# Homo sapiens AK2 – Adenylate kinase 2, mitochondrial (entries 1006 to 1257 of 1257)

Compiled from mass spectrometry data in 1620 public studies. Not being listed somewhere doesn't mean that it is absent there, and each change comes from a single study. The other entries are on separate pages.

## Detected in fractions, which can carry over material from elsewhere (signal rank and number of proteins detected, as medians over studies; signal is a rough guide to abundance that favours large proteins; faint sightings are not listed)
- BEAS-2B cells, cytoplasm — rank 800 of 3800 (1 study)
- HEK293 cells, cytosol — rank 770 of 3500 (1 study)
- HEK293T cells, microsomes — rank 1100 of 6400 (1 study)
- lung, soluble fraction — rank 630 of 2300 (1 study)
- PC-3 cells, extracellular vesicles — rank 800 of 3600 (1 study)
- SK-N-AS cells, plasma membrane — rank 890 of 4400 (1 study)
- RPMI 8226 cells, cell surface — rank 820 of 3400 (1 study)
- kidney organoids, extracellular matrix — rank 840 of 3500 (1 study)
- SK-N-BE(2)-C cells, plasma membrane — rank 1000 of 4900 (1 study)
- pancreatic cancer cell lines, nucleus — rank 770 of 2800 (1 study)
- HUVEC, culture medium — rank 820 of 3100 (1 study)
- iPSC-derived astrocytes, extracellular vesicles — rank 890 of 3600 (1 study)
- 16HBE14o- cells, microvesicles (Homo sapiens with Mycobacteroides abscessus) — rank 1000 of 4500 (1 study)
- iPSC-derived astrocytes, extracellular vesicles (Homo sapiens with JC polyomavirus) — rank 900 of 3600 (1 study)
- naive pluripotent stem cells, chromatin — rank 1200 of 5600 (1 study)
- 16HBE14o- cells, microvesicles — rank 1000 of 3800 (1 study)
- bronchial epithelial cells, mucus — rank 1100 of 4000 (1 study)
- MDA-MB-231 cells, cytosol — rank 1100 of 4200 (1 study)
- AMO-1 cells, cell surface — rank 1000 of 3400 (1 study)
- A549 cells, late endosomes (Homo sapiens with Influenza A virus) — rank 1600 of 7200 (1 study)
- Jurkat cells, extracellular vesicles — rank 1300 of 4600 (1 study)
- retina, lysis buffer extract — rank 1300 of 4400 (1 study)
- NB-EBC1 cells, plasma membrane — rank 1400 of 5000 (1 study)
- NBL-S cells, plasma membrane — rank 1400 of 4800 (1 study)
- IMR-90 cells, soluble fraction — rank 1700 of 7100 (1 study)

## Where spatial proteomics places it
- mitochondrion — U2OS cells, Flp-In 293 cells, MRC-5 cells, fibroblasts, HFFF2 cells, liver, HEK293 cells, THP-1 cells, iPSC-CMs, CFBE41o- cells, A549 cells

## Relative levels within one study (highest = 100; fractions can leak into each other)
- haematopoietic and lymphoid cancer cell lines 100, prostate cancer cell lines 69, large intestine cancer cell lines 67, bone cancer cell lines 62, down to kidney cancer cell lines 37
- hepatocytes 100, Kupffer cells 66, hepatic stellate cells 14, liver sinusoidal endothelial cells 11
- HT-29 cells 100, RKO cells 54, induced pluripotent stem cells 31
- Caki-1 cells 100, ECRF24 cells 65, ACHN cells 51, Caki-2 cells 39, down to A-498 cells 38
- MM1 cells 100, Mono-Mac-6 cells 66, OCI-AML3 cells 57, MM6 cells 53, down to ML-2 cells 1
- Kasumi-10 cells 100, ALL-PO cells 88, MHH-CALL-4 cells 83, NALL-1 cells 81, down to DND-41 cells 30
- KYSE-270 cells 100, SU.86.86 cells 54, COR-L24 cells 44, TT cells 37
- 2102Ep cells 100, embryonic stem cells 55, foreskin fibroblasts 49
- NUGC cells 100, MKN cells 52, HFE cells 35
- HEK293T cells 100, CAL-33 cells 48, SK-N-AS cells 46, Jurkat cells 40
- adipocytes 100, stromal vascular fraction 47, white adipose tissue 46
- HEK293T cells 100, HCT116 cells 70, U2OS cells 45, RPE1 cells 39
- SNU-387 cells 100, HepG2 cells 89, SNU-182 cells 68, HuH-1 cells 60, down to Huh7 cells 33
- K562 cells 100, SK-MEL-2 cells 46, NCI-H2030 cells 42, BLM cells 41, down to Jurkat cells 22
- MIA PaCa-2 cells 100, Panc 10.05 cells 86, AsPC-1 cells 81, HPAC cells 66, down to PANC-1 cells 48
- LNCaP cells 100, K562 cells 69, RKO cells 58, HEK293 cells 56, down to U2OS cells 22
- SNU-387 cells 100, HepG2 cells 90, SNU-182 cells 68, HuH-1 cells 61, down to Huh7 cells 33
- NCI-H23 cells culture medium 100, NCI-H1975 cells culture medium 43, NCI-H1437 cells culture medium 43
- GIN28 cells 100, astrocytes 89, GIN8 cells 72, GIN31 cells 40
- GIN28 cells membranes 100, GIN8 cells membranes 50, astrocytes membranes 46, GIN31 cells membranes 34
- PANC-1 cells 100, PANC-1 and stellate cell co-culture 91, pancreatic stellate cells 35
- PANC-1 cells 100, PANC-1 and stellate cell co-culture 84, pancreatic stellate cells 35
- KURAMOCHI cells 100, OVSAHO cells 83, IGROV1 cells 48, NIH:OVCAR-3 cells 42, down to CaOV3 cells 34
- fractions of neural stem cells: cytosol 100, whole 90, nucleus 27
- NOMO-1 cells 100, K562 cells 43, MOLM-16 cells 25
- MCF10A cells 100, BT-549 cells 58, MDA-MB-231 cells 18
- fractions of HEK293T cells: whole 100, SEC61b-positive ER membrane vesicles 78, microsomes 49
- fractions of MDA-MB-231 cells: motile vesicles 100, blebbisomes 35, large extracellular vesicles 32, small extracellular vesicles 1

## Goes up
- 6 Gy irradiation (48 h) vs untreated, in PBRM1 knockout cells [human 1BR3-hTERT immortalized fibroblasts]: 1.4x (n=2)
- vemurafenib (24 h) vs untreated [human A375 melanoma cells]: 1.9x (n=3)
- 3D culture vs 2D adherent culture, control shGFP cells [human A673 Ewing sarcoma cells]: 1.3x (n=3)
- SARS-CoV-2 infection vs mock [primary human brain astrocytes cultured from healthy cortical tissue]: 1.4x (n=3)
- HIV-1 and SARS-CoV-2 co-infection vs mock [primary human brain astrocytes cultured from healthy cortical tissue]: 1.5x (n=3)
- 24 h after induction vs uninduced, both DMSO vehicle [chromatin fraction of human BLaER1 cells]: 2.1x (n=3)
- COVID-19 patients vs healthy controls [high-abundance-protein-depleted serum from adult humans]: 1.5x (n=7)
- directed maturation protocol vs serum-free protocol [human pluripotent stem cell-derived cardiac organoids]: 1.7x (n=4)
- complicated lesion vs atheromatous plaque [human carotid artery tissue]: quantified only in Complicated lesion (n=5)
- interferon gamma (600 ng/ml, 48 h) vs DMSO vehicle control [colorectal cancer patient-derived organoid cells expanded in culture]: 1.5x (n=3)
- STM METTL3 inhibitor vs DMSO [cultured human cells]: 1.3x (n=4)
- conversion into adipocyte-like cells vs non-converted fibroblasts [normal human dermal fibroblasts cultured in vitro]: 2.5x (n=6)
- 90 days of differentiation vs undifferentiated stem cells [human neocortex-derived neuroepithelial stem cell cultures]: 1.7x (n=3)
- 120 days of differentiation vs undifferentiated stem cells [human neocortex-derived neuroepithelial stem cell cultures]: 2x (n=2)
- rosiglitazone vs solvent control [adipocytes differentiated in culture from stromal vascular fraction cells of human subcutaneous adipose tissue]: 2.3x (n=7)
- Barrett's esophagus vs normal esophagus [esophageal biopsies from humans]: 2x (n=5)
- STIL vs FOXJ1-negative epithelium [laser-microdissected epithelial cells from human fallopian tube lesions and high-grade serous carcinoma]: 1.7x (n=8)
- Httex1 72Q-GFP vs GFP alone [urea-soluble insoluble fraction of human HEK293 cells transfected with huntingtin exon 1 constructs]: 4.1x (n=3)
- MRPS31 knockout vs wild type [human HEK293 cells]: 1.7x (n=4)
- 15 µM BI8626 (24 h) vs DMSO vehicle [human HEK293T cells]: 1.5x (n=4)
- 10 µM tebufenpyrad vs DMSO solvent control, 24 h [culture medium of differentiated human HepaRG cells]: 1.9x (n=3)
- day 12 of HC3X differentiation vs day 0 undifferentiated [human induced pluripotent stem cells undergoing hepatogenic differentiation]: 3.8x (n=4)
- day 20 of HC3X differentiation vs day 0 undifferentiated [human induced pluripotent stem cells undergoing hepatogenic differentiation]: 4.7x (n=4)
- narciclasine (24 h) vs DMSO [human HMC3 microglial cells]: 1.6x (n=3)
- PHD2 and GSTP1 double knockout vs control [human HT29 colorectal cancer cells]: 1.5x (n=3)
- replicative senescent vs proliferative, both ATP-supplemented [NP-40-insoluble fraction of human IMR90 lung fibroblasts]: 1.7x (n=4)
- induced hepatocytes vs iPSCs, both control [induced hepatocytes differentiated from human iPSCs in culture vs human induced pluripotent stem cells]: 1.8x (n=5)
- day 4 vs day 0 of neuronal differentiation [H9 human embryonic stem cells differentiating into induced neurons by NGN2 induction]: 1.5x (n=2)
- day 6 vs day 0 of neuronal differentiation [H9 human embryonic stem cells differentiating into induced neurons by NGN2 induction]: 1.6x (n=2)
- day 8 vs day 0 of neuronal differentiation [H9 human embryonic stem cells differentiating into induced neurons by NGN2 induction]: 1.6x (n=2)
- day 10 vs day 0 of neuronal differentiation [H9 human embryonic stem cells differentiating into induced neurons by NGN2 induction]: 1.5x (n=2)
- day 12 vs day 0 of neuronal differentiation [H9 human embryonic stem cells differentiating into induced neurons by NGN2 induction]: 1.4x (n=2)
- iPSC 201B7 vs parental dermal fibroblasts [human induced pluripotent stem cells 201B7 vs human dermal fibroblasts HDF1388 in culture]: 1.9x (n=3)
- aneurysm tissue without thrombus vs control aorta [infrarenal abdominal aorta tissue from human adults]: 3x (n=5)
- day 60 vs day 5 of maturation, wild type [human iPSC-derived cardiomyocytes]: 2.7x (n=3)
- day 60 vs day 5 of maturation, cTnC D65A mutant [human iPSC-derived cardiomyocytes]: 2.4x (n=3)
- day 17 of differentiation vs day 0 [human induced pluripotent stem cells differentiated into keratinocytes in culture]: 1.6x (n=5)
- day 11 of differentiation vs day 0 iPSCs [human Ff-I01 iPSCs differentiated into hepatocyte-like cells in 2D culture]: 1.3x (n=3)
- day 13 of differentiation vs day 0 iPSCs [human Ff-I01 iPSCs differentiated into hepatocyte-like cells in 2D culture]: 1.8x (n=3)
- day 17 of differentiation vs day 0 iPSCs [human Ff-I01 iPSCs differentiated into hepatocyte-like cells in 2D culture]: 3.9x (n=2)
- day 21 of differentiation vs day 0 iPSCs [human Ff-I01 iPSCs differentiated into hepatocyte-like cells in 2D culture]: 2.4x (n=3)
- apical-out suspension culture vs Matrigel culture, both in differentiation medium for 6 days [human jejunal enteroids derived from adult stem cells]: 1.6x (n=4)
- differentiation day 1 (24 h) vs proliferating myoblasts (day -1) [immortalized human KM155C25 skeletal muscle satellite cells]: 1.4x (n=3)
- differentiation day 2 (48 h) vs proliferating myoblasts (day -1) [immortalized human KM155C25 skeletal muscle satellite cells]: 1.5x (n=3)
- differentiation day 3 (72 h) vs proliferating myoblasts (day -1) [immortalized human KM155C25 skeletal muscle satellite cells]: 1.7x (n=3)
- differentiation day 4 (96 h) vs proliferating myoblasts (day -1) [immortalized human KM155C25 skeletal muscle satellite cells]: 1.8x (n=3)
- hepatocellular carcinoma vs intrahepatic cholangiocarcinoma on normal liver [fresh-frozen tumour tissue from patients with liver or bile duct cancers]: 2.4x (n=6)
- tamoxifen-resistant (TAMR) vs parental, both serum-starved and unstimulated [human MCF7 breast cancer cells]: 1.6x (n=3)
- IFNγ (250 U/ml, 48 h) vs untreated [human MD55A3 melanoma cells]: 2.2x (n=2)
- JPH203 vs untreated [human MIA PaCa-2 pancreatic cancer cells]: 1.3x (n=3)
- E14 (1 µM, 18 h) vs DMSO [human MM.1S multiple myeloma cells]: 1.5x (n=4)
- 100 nM crenolanib vs DMSO control [extracellular vesicles secreted by human MOLM-14 acute myeloid leukemia cells]: 1.3x (n=3)
- day 10 vs day 1 of differentiation, with IGF1 [primary human myotubes differentiated in culture from skeletal muscle myoblasts in serum-free medium]: 1.9x (n=4)
- vvDD-IL2 vaccinia virus infection vs mock [human PANC-1 pancreatic carcinoma cells]: 1.3x (n=4)
- day 59 duct-like organoids vs day 13 pancreatic progenitors [pancreatic cells differentiated in vitro from human embryonic stem cell line HUES8]: 1.8x (n=3)
- 500 nM brequinar (7 days) vs DMSO [human PaTu-8902 pancreatic cancer cells]: 1.3x (n=3)
- 5 uM brequinar (7 days) vs DMSO [human PaTu-8902 pancreatic cancer cells]: 1.7x (n=3)
- 5 uM brequinar (24 h) vs DMSO [human PaTu-8988T pancreatic cancer cells]: 1.3x (n=3)
- cisplatin-induced drug-resistant cells vs parental [single human PC3 prostate cancer cells]: 2.8x (n=72)
- prostate cancer (all five grades pooled) vs benign prostatic hyperplasia [prostate tissue from men after radical prostatectomy]: 2.3x (n=5)
- 10 µM TBBPS vs DMSO (4 days) [in vitro differentiated human SGBS adipocytes]: 1.7x (n=4)
- 10 µM TBBPS vs DMSO (8 days) [in vitro differentiated human SGBS adipocytes]: 2.1x (n=4)
- 10 µM TCBPS vs DMSO (8 days) [in vitro differentiated human SGBS adipocytes]: 1.7x (n=4)
- ST8Sia2 siRNA silencing vs transfection reagent alone, both infected with T. cruzi [human SH-SY5Y neuroblastoma cells infected with Trypanosoma cruzi]: 2x (n=3)
- differentiation for 10 days vs undifferentiated, wild type [human SH-SY5Y neuroblastoma cells]: 1.9x (n=3)
- postoperative leakage vs no leakage, day 3 after surgery [postoperative abdominal drain fluid from patients after pancreatic surgery]: 1.7x (n=14)
- oxaliplatin vs untreated, both with OGT knockdown [human SW620 colorectal cancer cells]: 1.6x (n=3)
- SW620 vs SW480 cells [human SW620 colorectal adenocarcinoma cells vs human SW480 colorectal adenocarcinoma cells]: 1.5x (n=3)
- early-onset Alzheimer's disease vs age-matched cognitively unimpaired younger controls [post-mortem middle temporal lobe grey matter from human donors]: 1.5x (n=11)
- TNF plus cycloheximide (24 h) vs before treatment [culture supernatant of human THP-1 cells]: 1.9x (n=4)
- MVA infection (12 h) vs mock-infected (12 h) [PMA-differentiated human THP-1 macrophages]: 1.3x (n=2)
- cMyc transformation vs hTERT/SV40 immortalized cells [human TIG-3 diploid fibroblast lines]: 1.7x (n=4)
- c-Myc transformed vs hTERT/SV40 immortalized [human TIG-3 diploid fibroblasts]: 1.5x (n=4)
- TBXT-inhibiting DARPin D4 vs control DARPin E3_5, both with IGFBP3 knockout [human UM-Chor1 chordoma cells expressing Cas9]: 1.6x (n=3)
- CKD stage 5 vs CKD stage 1 [urine of adult people]: 3.8x (n=9)
- reconditioning with whole blood vs decellularized [tissue-engineered human veins]: 2.9x (n=15)
- etoposide-resistant WERI-ETOR vs parental WERI-RB1 [human WERI-RB1 retinoblastoma cells]: 1.6x (n=5)

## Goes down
- TYW2 knockout vs wild type [human A375 melanoma cells]: 1.6x (n=6)
- electrical stimulation vs unstimulated [conditioned serum-free medium of human adipose-derived mesenchymal stem cells]: 3.4x (n=3)
- osteogenic induction for 14 days vs growth medium (day 0), mock control cells [human ASC/TERT1 adipose-derived mesenchymal stem cells carrying an empty vector]: 1.5x (n=3)
- osteogenic induction for 14 days vs growth medium (day 0), control shRNA cells [human ASC/TERT1 adipose-derived mesenchymal stem cells carrying a control shRNA vector]: 1.6x (n=3)
- BT-549 triple-negative breast cancer cells vs non-tumorigenic MCF-10A cells [human BT-549 breast cancer cells vs human MCF-10A breast epithelial cells]: 1.7x (n=9)
- day 70 vs day 0 of differentiation [human cerebral organoids derived from stem cells]: 1.5x (n=4)
- day 120 vs day 0 of differentiation [human cerebral organoids derived from stem cells]: 1.5x (n=4)
- neurons vs neural progenitor cells [cortical neurons differentiated from human induced pluripotent stem cells vs neural progenitor cells differentiated from human induced pluripotent stem cells]: 1.6x (n=6)
- cortical organoids (IDMA medium) vs undifferentiated iPSCs [10-week cortical organoids differentiated from human induced pluripotent stem cells vs human induced pluripotent stem cells (UCLiOO017-A-1 line)]: 2.6x (n=3)
- cortical organoids (BrainPhys medium) vs undifferentiated iPSCs [10-week cortical organoids differentiated from human induced pluripotent stem cells vs human induced pluripotent stem cells (UCLiOO017-A-1 line)]: 2.7x (n=3)
- auranofin vs untreated control [human HCT116 colorectal carcinoma cells]: 1.5x (n=3)
- GTPBP8 knockout vs wild type [mitochondria isolated from human HEK293 cells]: 1.6x (n=3)
- AIFM1 knockout vs wild type [AIFM1 complex size-exclusion fractions (100-200 kDa) of lysates from human HEK293T cells]: quantified only in Wild type (n=4)
- HNF4A DNA-binding domain deletion vs wild type, at day 9 [hepatic progenitor cells (day 9 of differentiation) derived from human embryonic stem cells]: 2.4x (n=4)
- HNF4A DNA-binding domain deletion vs wild type, at day 16 [immature hepatocytes (day 16 of differentiation) derived from human embryonic stem cells]: 2.4x (n=4)
- IQGAP1 knockout vs parental [human HFE145 gastric epithelial cells]: 6.2x (n=4)
- MERS-CoV infection (24 h) vs mock [human Huh7 hepatoma cells]: 1.5x (n=3)
- Ngn2-induced neurons (18 days) vs hiPSCs [human hiPSC-derived Ngn2-induced neurons vs human hiPSCs]: 2.6x (n=2)
- day 15 vs day 9 of differentiation [human iPSC-derived NGN2-induced glial-free excitatory neurons (igNeurons) differentiated from iPSCs]: 1.5x (n=3)
- day 14 of neuronal induction vs undifferentiated iPSCs [human iPSC-derived cells carrying doxycycline-inducible NGN2, cultured feeder-free]: 2.2x (n=3)
- Crohn's disease vs healthy control [intestinal biopsies (ileum or colon) from newly diagnosed, treatment-naive patients and healthy controls]: 1.8x (n=67)
- day 7 of neuronal differentiation vs undifferentiated iPSCs [human KOLF2.1J iPSCs differentiated into neurons in culture]: 1.8x (n=5)
- day 10 of neuronal differentiation vs undifferentiated iPSCs [human KOLF2.1J iPSCs differentiated into neurons in culture]: 1.8x (n=5)
- day 14 of neuronal differentiation vs undifferentiated iPSCs [human KOLF2.1J iPSCs differentiated into neurons in culture]: 2.2x (n=5)
- day 21 of neuronal differentiation vs undifferentiated iPSCs [human KOLF2.1J iPSCs differentiated into neurons in culture]: 2.5x (n=5)
- day 28 of neuronal differentiation vs undifferentiated iPSCs [human KOLF2.1J iPSCs differentiated into neurons in culture]: 3x (n=5)
- MYLIP knockdown vs non-targeting control [lysosomes isolated by Lyso-IP from human K562 CRISPRi cells (total lysosomal extract)]: 1.4x (n=3)
- chromophobe renal cell carcinoma tumour vs adjacent healthy kidney tissue [adjacent non-tumour kidney tissue from patients with chromophobe renal cell carcinoma]: 1.7x (n=10)
- polyomavirus BK nephropathy vs stable graft function control [formalin-fixed paraffin-embedded kidney transplant biopsies from patients]: 3.1x (n=5, technical repeats)
- diabetic kidney disease vs non-diseased kidney [formalin-fixed paraffin-embedded kidney explant tissue from humans]: 1.6x (n=5)
- hepatocellular carcinoma tumor vs adjacent non-tumor tissue [liver tissue from patients with hepatocellular carcinoma]: 2.1x (n=124)
- day 15 of differentiation vs day 0, wild type [human LUHMES cells differentiated towards neurons in culture]: 1.8x (n=3)
- squamous cell carcinoma vs adenocarcinoma [early-stage non-small cell lung cancer tumours]: 1.3x (n=32)
- large cell neuroendocrine carcinoma vs adenocarcinoma [early-stage non-small cell lung cancer tumours]: 1.4x (n=10)
- squamous cell carcinoma vs adenocarcinoma [primary non-small cell lung tumours from patients]: 1.9x (n=24)
- M1 macrophages vs monocytes [monocyte-derived myeloid cells from healthy human blood donors vs monocytes from healthy human blood donors]: 2x (n=3)
- M2 macrophages vs monocytes [monocyte-derived myeloid cells from healthy human blood donors vs monocytes from healthy human blood donors]: 2.4x (n=3)
- TGF-β1 (10 days) vs untreated [human MCF10A cells]: 1.4x (n=2)
- co-culture with neural progenitor cells vs spheroids alone [human MCF-7 breast cancer cells FACS-sorted from 3D spheroids]: 1.7x (n=4)
- cisplatin-resistant vs cisplatin-sensitive [human MDA-MB-231 triple-negative breast cancer cells]: 1.5x (n=3)
- MDA-MB-231 triple-negative breast cancer cells vs non-tumorigenic MCF-10A cells [human MDA-MB-231 breast cancer cells vs human MCF-10A breast epithelial cells]: 5.7x (n=9)
- CPYPP (10 µM, 24 h) vs untreated [human MDA-MB-435 cells]: 1.5x (n=2)
- COX4I1 sgRNA vs control sgRNA [mitochondria isolated from human MOLM-13 Cas9-expressing leukemia cells]: 1.5x (n=3)
- pancreatoblastoma vs normal [formalin-fixed paraffin-embedded pancreas tissue from people]: 1.6x (n=9)
- PC3 prostate cancer cells vs benign RWPE-1 cells, both in MEM [human PC3 prostate cancer cells vs human RWPE-1 benign prostate epithelial cells]: 1.8x (n=3)
- day 18 vs day 0 of neuronal induction, 3D culture [human ReNcell neural stem cells differentiated into neurons]: 2x (n=2)
- palbociclib alone (enlarged) vs palbociclib plus Torin1 for 6 days [human RPE1 cells arrested in G1 with palbociclib]: 1.5x (n=3)
- periprosthetic joint infection vs non-infectious arthroplasty failure [sonicate fluid from arthroplasty components removed at revision surgery from people]: 1.5x (n=24)
- Sertoli cell only syndrome vs obstructive azoospermia with normal spermatogenesis [formalin-fixed paraffin-embedded testis biopsies from men with azoospermia]: 1.6x (n=9)
- prostratin vs untreated [human U1 promonocytic cells latently infected with HIV-1]: 1.3x (n=3)
- U266 EVs vs MM.1s EVs [extracellular vesicles from human U266 multiple myeloma cells vs extracellular vesicles from human MM.1s multiple myeloma cells]: 4.5x (n=3)
- IDN-6556 added to TNF plus Smac mimetic (7 h) [culture supernatant of human U937 cells]: 1.7x (n=4)

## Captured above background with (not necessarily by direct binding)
- 3xFLAG-AMBRA1 pull-down vs 3xFLAG alone [anti-FLAG pull-downs from human BT-12 atypical teratoid rhabdoid tumor cells]: 2.2x (n=5)
- COA7-Flag pull-down vs wild-type control pull-down, galactose medium [anti-FLAG pull-downs from DSP cross-linked human cultured cells]: 8.2x (n=3)
- APEX-KCNK3 pull-down vs YFP or empty-vector control [streptavidin pull-downs of biotinylated proteins from human cells expressing APEX constructs]: quantified only in APEX-KCNK3 (n=3)
- PHB2-BirA*-Flag pull-down vs BirA*-Flag alone [streptavidin pull-downs from human cultured cells expressing BirA*-Flag fusions]: 25x (n=3)
- x-alk-IAA probe with UV vs DMSO vehicle [neutravidin pull-downs of clicked probe-labeled proteins from human epithelial cancer cells]: quantified only in x-alk-IAA UV (n=4)
- HA lysosome IP vs FLAG control IP, both DMSO-treated [lysosome immunoprecipitates (LysoIP, HA-tagged) from patient-derived glioblastoma stem-like cells vs FLAG-tag control immunoprecipitates from patient-derived glioblastoma stem-like cells]: 3x (n=4)
- alkyne probe ABP816 pull-down vs DMSO [streptavidin pull-downs of probe-labelled HEK293 cell lysate]: quantified only in Probe ABP816 (n=3)
- alkyne probe ABP865 pull-down vs DMSO [streptavidin pull-downs of probe-labelled HEK293 cell lysate]: quantified only in Probe ABP865 (n=3)
- FLAG-TOM20 pull-down vs control pull-down [anti-FLAG pull-downs of mitochondria from human HEK293 Flp-In T-REx cells]: 5x (n=4)
- HA-ALR pull-down vs mock pull-down [anti-HA immunoprecipitates from human HEK293 Flp-In T-REx cells lysed under native conditions]: quantified only in ALR-HA (n=4)
- HA-ALR pull-down vs mock pull-down [anti-HA immunoprecipitates from human HEK293 Flp-In T-REx cells lysed under denaturing conditions]: 34x (n=4)
- Strep-ALR pull-down vs control pull-down [Strep affinity purifications from human HEK293 Flp-In T-REx cells lysed under denaturing conditions]: quantified only in ALR-Strep (n=4)
- MIA40-Strep pull-down vs mock control pull-down [Strep pull-downs from human HEK Flp-In T-REx cells expressing MIA40-Strep vs Strep pull-downs from human HEK Flp-In T-REx cells expressing no bait (mock)]: quantified only in MIA40-Strep (n=8)
- anti-TOMM20 antibody vs control IgG [antibody-guided proximity-labeling pull-downs from human HEK293T cells]: 4.8x (n=3)
- FLAG-USP19 pull-down vs FLAG-MXRA8 pull-down [anti-FLAG pull-downs from human HEK293T cells]: quantified only in USP19 bait (n=4)
- AIFM1-HA pull-down vs mock [anti-HA pull-downs from human HEK293T AIFM1 knockout cells]: quantified only in AIFM1-HA (n=4)
- TOMM22-FLAG pull-down vs empty vector pull-down, both after tBu-PhoX crosslinking [anti-FLAG pull-downs from mitochondria of human HEK293T cells]: 2.9x (n=5)
- VPS72 antibody IP vs GFP antibody IP [native mononucleosome chromatin immunoprecipitates from human HEK293T cells]: quantified only in VPS72 IP (n=2)
- AFG3L2-His pull-down vs cells without His-tagged bait [anti-His pull-downs from human HEK293T Flp-In T-REx cells after DSP cross-linking and digitonin lysis]: 7.2x (n=4)
- AFG3L2 E408Q-His pull-down vs cells without His-tagged bait [anti-His pull-downs from human HEK293T Flp-In T-REx cells after DSP cross-linking and digitonin lysis]: 8.2x (n=4)
- ARNTL pull-down vs IgG, cells in FBS [RIME pull-downs from human LNCaP prostate cancer cells]: 2.1x (n=4)
- TLR7 probe vs IgG control [streptavidin pull-downs of cell-surface proximity-labelled human MEL562 melanoma cells]: 10x (n=3)
- surface biotinylation pull-down vs non-biotinylated control [KMT2A-rearranged B-cell precursor acute lymphoblastic leukemia patient-derived xenograft cells isolated from spleens of NSG mice]: quantified only in Biotinylated (n=11)
- NS2A BioID vs negative control [BioID proximity-labelled proteins from human T-REx HEK293 cells]: 12x (n=3)

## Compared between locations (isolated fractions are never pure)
- embryonal carcinoma cells vs foreskin fibroblasts [Homo sapiens]: 1.9x higher (n=3)
- late vs early endosomes, infected without amphotericin B [Homo sapiens A549 cells]: 1.8x lower (n=3)
- primary adipocytes vs stromal vascular fraction [Homo sapiens]: 1.9x higher (n=7)
- density fraction 4 (endo-lysosomal-enriched EVs) vs fraction 1 (plasma membrane-enriched EVs) [extracellular vesicles isolated by density gradient from postmortem brain tissue of individuals with Alzheimer's disease]: 1.6x lower (n=8)
- immune-enriched vs tumor-enriched cellular neighborhood [archival FFPE triple-negative breast cancer tissue, laser-microdissected cellular neighborhoods]: 1.5x lower (n=4)
- CAF secretome vs colorectal cancer cell secretome [Homo sapiens culture medium]: 1.3x lower (n=9)
- membrane/organelle fraction vs cytosol, resting cells [Homo sapiens CD4+ T cells]: 3.7x higher (n=3)
- CD8+ T cells vs B cells [Homo sapiens]: 1.5x lower (n=4)
- isolated cerebral vessels vs bulk cortical tissue [cortical brain tissue of healthy adult humans]: 5.2x higher (n=4)
- nucleus vs cytoplasm in mock-infected cells [Homo sapiens cultured cells]: 6.2x lower (n=4)
- cultured fibroblasts vs cultured keratinocytes [Homo sapiens]: 3.5x lower (n=5)
- supermeres vs extracellular vesicle pellet, 2D culture [conditioned medium of human DiFi colorectal cancer cells]: 5.7x higher (n=3)
- supermeres vs extracellular vesicle pellet, 3D culture [conditioned medium of human DiFi colorectal cancer cells]: 5.4x higher (n=3)
- fibroblastic focus vs adjacent alveoli [Homo sapiens]: 1.9x lower (n=6)
- fibroblasts vs iPSCs [Homo sapiens]: 1.5x higher (n=3)
- nuclear vs cytoplasmic fraction, mock-infected [Homo sapiens foreskin fibroblasts]: 10x lower (n=3)
- nuclear fraction vs cytoplasmic fraction [Homo sapiens HEK293F cells]: 5x lower (n=4)
- microsomes vs cell lysate [human HEK293T cells expressing cleavable epitope-tagged REEP5]: 1.4x lower (n=3)
- microsomes vs cell lysate [human HEK293T cells expressing cleavable epitope-tagged SEC61b]: 2.1x lower (n=3)
- hepatic stellate cells vs hepatocytes [Homo sapiens]: 6.1x lower (n=3)
- HepG2 cells vs PH5CH hepatocytes [Homo sapiens]: 2.2x higher (n=3)
- HT-29 cells vs iPSCs [Homo sapiens]: 3.1x higher (n=3)
- Huh-7 Lunet hepatoma cells vs HEK293 cells [Homo sapiens]: 3x lower (n=4)
- hiPS cells vs HEK293 cells, both carrying inducible KRAB-dCas9 [Homo sapiens]: 2.8x lower (n=3)
- 100,000 g pellet vs 10,000 g pellet [extracellular vesicles from conditioned medium of human Jurkat cells]: 2.5x lower (n=3)
- KURAMOCHI vs NIHOVCAR3 cells [Homo sapiens]: 2.4x higher (n=6)
- KURAMOCHI vs CAOV3 cells [Homo sapiens]: 2.7x higher (n=6)
- liver sinusoidal endothelial cells vs hepatocytes [Homo sapiens]: 7.3x lower (n=3)
- blood vessels vs alveoli [laser-microdissected formalin-fixed paraffin-embedded lung sections from people with idiopathic pulmonary fibrosis]: 4.9x lower (n=3)
- MoVes vs small EVs [extracellular vesicles from human MDA-MB-231 breast cancer cells]: 80x higher (n=3)
- monocytes vs CD8+ T cells [Homo sapiens]: 3.4x higher (n=4)
- nucleus vs whole cell input [human neural stem cells]: 3.4x lower (n=4)
- nucleus vs cytosol [human neural stem cells]: 3.7x lower (n=4)
- stroma vs tumor epithelium [Homo sapiens]: 1.6x lower (n=15)
- PC3 vs 22RV1 cells, both vehicle controls in full medium [Homo sapiens]: 3.2x lower (n=2)
- RKO cells vs iPSCs [Homo sapiens]: 1.7x higher (n=3)
- subacromial bursa vs supraspinatus tendon [Homo sapiens]: 1.5x higher (n=7)
- small extracellular vesicles vs cell lysate [human SW480 colorectal cancer cells]: 4x lower (n=3)
- small membrane-bound remnants vs cell lysate [human SW480 colorectal cancer cells]: 2.1x lower (n=3)
- small extracellular vesicles vs cell lysate [human SW620 colorectal cancer cells]: 9x lower (n=3)
- large extracellular vesicles vs cell lysate [human SW620 colorectal cancer cells]: 3.1x lower (n=3)
- small membrane-bound remnants vs cell lysate [human SW620 colorectal cancer cells]: 3.1x lower (n=3)
- U-937 cells vs Jurkat cells [Homo sapiens]: 5.3x higher (n=3, technical repeats)

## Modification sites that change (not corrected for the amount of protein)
- S4 phosphorylation (P54819): cisplatin for 24 h vs untreated, V5 control cells [human OVCAR5 ovarian cancer cells]: quantified only in V5 untreated (n=4)
- S4 phosphorylation (P54819): cisplatin for 24 h vs untreated, V5-CT45 cells [human OVCAR5 ovarian cancer cells]: quantified only in CT45 untreated (n=4)